== Gallus gallus Uncharacterized protein (A0A3Q2UPU0) ==

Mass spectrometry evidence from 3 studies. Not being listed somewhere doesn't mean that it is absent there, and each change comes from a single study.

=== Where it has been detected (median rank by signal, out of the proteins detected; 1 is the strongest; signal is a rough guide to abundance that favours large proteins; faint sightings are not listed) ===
- midbrain  no. 1400 of 5800 (1 study)
- chondrogenic micromass culture  no. 2100 of 5900 (1 study)
- bursa of Fabricius (Gallus gallus with Reticuloendotheliosis virus)  no. 3400 of 5600 (1 study)

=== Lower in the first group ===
- chondrogenic micromass cultures from chicken embryonic limb bud chondroprogenitor cells | day 6 vs day 1 of chondrogenic culture | 6.7x (n=3)